**Irgm2 Immunity-related GTPase family M protein 2 in Mus musculus [A0A140LIF8]**

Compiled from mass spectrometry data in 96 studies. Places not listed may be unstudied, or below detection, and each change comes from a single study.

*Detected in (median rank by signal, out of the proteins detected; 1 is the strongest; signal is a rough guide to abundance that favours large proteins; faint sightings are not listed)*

- liver sinusoidal endothelial cells  #940 of 6500 (1 study)
- blood myeloid cells  #1000 of 6000 (1 study)
- spinal cord macrophages  #1600 of 8400 (1 study)
- liver endothelial cells  #1400 of 4100 (1 study)
- small intestine  #1600 of 5200 (1 study)
- splenic red pulp macrophages  #2000 of 6400 (1 study)
- skin fibroblasts  #1800 of 5400 (1 study)
- peritoneal macrophages  #2100 of 6800 (1 study)
- ML-1 cells  #2300 of 7000 (1 study)
- bone marrow-derived macrophages  #2200 of 6100 (5 studies, 2100 to 3200)
- colon  #2600 of 8200 (2 studies, 2300 to 2900)
- kidney glomerulus  #2800 of 8800 (1 study)
- lung neutrophils  #2000 of 4200 (1 study)
- CD8+ T cells  #2700 of 6700 (5 studies, 1900 to 4500)
- ileum  #2600 of 6100 (1 study)
- lymph node T cells  #2800 of 7000 (1 study)
- lung  #2800 of 6300 (9 studies, middle half 2300 to 3700)
- hepatocytes  #3000 of 7100 (2 studies, 1700 to 4300)
- CD4+ T cells  #3100 of 7200 (4 studies, 2800 to 4300)
- intestinal epithelial cells  #3200 of 7300 (1 study)
- quadriceps muscle  #2700 of 4000 (1 study)
- mast cells  #3400 of 6600 (1 study)
- pancreas  #3800 of 7900 (1 study)
- brain endothelial cells  #3200 of 5500 (3 studies, 1800 to 4300)
- microglia  #3700 of 7400 (3 studies, 3200 to 4200)
- Th17 cells  #3500 of 6000 (1 study)
- liver  #3600 of 6500 (17 studies, middle half 2900 to 4200)
- forebrain  #4000 of 7600 (1 study)
- glomeruli  #4600 of 9700 (1 study)
- T cells  #4100 of 7400 (1 study)
- cardiomyocytes  #3600 of 5800 (2 studies, 3200 to 4100)
- heart left ventricle  #3500 of 5000 (1 study)
- preosteoclasts  #3700 of 5600 (1 study)
- spleen  #4500 of 8300 (3 studies, 4300 to 5400)
- kidney  #5100 of 11000 (1 study)
- distal colon  #3900 of 6000 (1 study)
- bone marrow inflammatory monocytes  #4200 of 6700 (1 study)
- hippocampus  #4200 of 6800 (1 study)
- kidney tubules  #4200 of 6600 (1 study)
- IMG microglial cells  #4900 of 8100 (1 study)
- visceral adipose tissue  #5100 of 8700 (1 study)
- Th2 cells  #4700 of 7200 (1 study)
- subcutaneous adipose tissue  #5100 of 8700 (1 study)
- brain  #5800 of 11000 (1 study)
- adipose tissue  #4500 of 6500 (1 study)
- brown adipose tissue  #5300 of 7900 (1 study)
- gonadal white adipocytes  #5200 of 7600 (1 study)
- blood progenitor cells  #5600 of 8300 (1 study)

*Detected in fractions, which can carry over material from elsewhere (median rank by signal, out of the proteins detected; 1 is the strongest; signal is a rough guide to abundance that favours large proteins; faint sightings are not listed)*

- T-cell blasts, T-cell immunological synaptosomes  #880 of 3300 (1 study)
- brain microvessels, microvascular fragments  #1900 of 9100 (1 study)

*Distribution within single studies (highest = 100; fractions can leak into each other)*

- liver 100, kidney 65, brain 51
- small intestine 100, spleen 28, lung 18, large intestine 14, down to stomach 10

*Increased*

- CD19+ B cells sorted from lymph nodes of adult C57BL/6 mice; LPS and IL-4 (24 h) vs naive: 3.8-fold (n=3)
- B cells purified from lymph nodes of adult C57BL/6 mice; anti-CD40 (40 h) vs naive: 4.2-fold (n=3)
- B cells purified from lymph nodes of adult C57BL/6 mice; anti-CD40 + IL-4 (40 h) vs naive: 7.8-fold (n=3)
- B cells purified from lymph nodes of adult C57BL/6 mice; anti-IgM + anti-CD40 (40 h) vs naive: 5-fold (n=3)
- B cells purified from lymph nodes of adult C57BL/6 mice; anti-IgM + anti-CD40 + IL-4 (40 h) vs naive: 4.8-fold (n=3)
- B cells purified from lymph nodes of adult C57BL/6 mice; anti-IgM + IL-4 (40 h) vs naive: 5.7-fold (n=3)
- FACS-sorted blood progenitor cells from mice; GATA-2 -77 enhancer mutant vs wild type: 1.7-fold (n=3)
- cytoplasmic fraction of bone marrow cells from INR leukemic mice co-cultured with bone marrow endothelial cells; Compound 27 Elovl1 inhibitor (5 days) vs vehicle: 1.9-fold (n=3)
- membrane fraction of bone marrow cells from INR leukemic mice co-cultured with bone marrow endothelial cells; Compound 27 Elovl1 inhibitor (7 days) vs vehicle: 1.9-fold (n=3)
- bone marrow-derived macrophages differentiated in vitro with M-CSF from C57BL/6J mice; LPS (10 ng/ml, 24 h) vs untreated: 4-fold (n=4)
- CD8+ T cells from wild-type mice; CD3/CD28 stimulation for 48 h vs not stimulated, Foxk1 knockout: 2.5-fold (n=4)
- colon of adult C57BL/6 mice; DSS-induced colitis vs healthy control: 2.3-fold (n=2)
- distal colon of mice; treated vs untreated: 3.5-fold (n=8)
- immortalized adult-derived mouse microglial (IMG) cells; LPS (24 h) vs untreated, in wild type cells: quantified only in WT LPS (n=3)
- immortalised bone marrow-derived macrophages (iBMDM) from mice, control sgRNA; LPS (6 h) vs untreated: 1.6-fold (n=4)
- intestinal epithelial cells isolated from the colon of mice; wild-type Citrobacter rodentium infection vs uninfected: 2-fold (n=2)
- intestinal epithelial cells isolated from the colon of mice; infection with Citrobacter rodentium lacking Map and EspF vs uninfected: 1.8-fold (n=2)
- Lin-negative leukemia stem cells sorted from spleens of leukemic mice; Slc6a6 (TauT) knockout vs wild type: 1.8-fold (n=5)
- liver of adult mice; ACE2 knockout vs wild type: 2.1-fold (n=4)
- macrophages differentiated in culture from mouse Hoxb8 progenitors with M-CSF; LPS (100 ng/ml, 24 h) vs untrained: 6.4-fold (n=4)
- macrophages differentiated in culture from mouse Hoxb8 progenitors with M-CSF; poly(I:C) (10 µg/ml, 24 h) vs untrained: 11-fold (n=4)
- proximal colon of mice; treated vs untreated: 4.2-fold (n=8)
- spleen of C57BL/6J mice; 4 weeks vs 1 week of age: 2.6-fold (n=10)

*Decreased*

- bone marrow-derived macrophages differentiated in vitro with M-CSF from C57BL/6J mice; LPS plus dexamethasone vs LPS alone (24 h): 1.8-fold (n=4)
- mouse C3H10T1/2 cells; Acly shRNA knockdown vs control: 10-fold (n=3)
- immortalized bone-marrow-derived macrophages from mice; extracellular lipid IVa vs extracellular Kdo2-lipid A (1 ng/mL, 24 h): 3.4-fold (n=3)
- lung of mice; Bothrops jararaca venom (3 h) vs saline: 1.8-fold (n=6)
- subcutaneous white adipose tissue of male C57BL/6J mice; cold (5 °C) vs thermoneutral (30 °C), 3 weeks: 1.7-fold (n=5)

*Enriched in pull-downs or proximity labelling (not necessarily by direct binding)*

- anti-GFP pull-downs from immortalized mouse bone marrow-derived macrophages; EGFP-Irgm2 pull-down vs GFP alone, interferon gamma-primed, mock-infected: 160-fold (n=3)
- anti-GFP pull-downs from immortalized mouse bone marrow-derived macrophages; EGFP-Irgm2 pull-down vs GFP alone, interferon gamma-primed, Salmonella-infected: 110-fold (n=3)
- acyl-biotin exchange pull-downs from immortalized mouse bone marrow-derived macrophages; hydroxylamine-treated vs no-hydroxylamine control, untreated cells: quantified only in untreated HA+ (n=3)
- acyl-biotin exchange pull-downs from immortalized mouse bone marrow-derived macrophages; hydroxylamine-treated vs no-hydroxylamine control, LPS-stimulated cells: quantified only in LPS HA+ (n=3)
- anti-FLAG pull-downs from conditionally immortalized mouse podocytes (hsMPs) expressing 3XFLAG-tagged protein; 3XFLAG-TAZ pull-down vs 3XFLAG-Ruby pull-down: quantified only in TAZ bait (n=5)

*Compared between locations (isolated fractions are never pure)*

- Mus musculus; liver vs brain: 1.9-fold higher (n=2)
- Mus musculus T-cell blasts; TIS vs parental cell lysate: 27-fold higher (n=3)
- Mus musculus T-cell blasts; exosomes vs parental cell lysate: 37-fold higher (n=3)
- Mus musculus T-cell blasts; TIS vs parental cell lysate: 25-fold higher (n=3)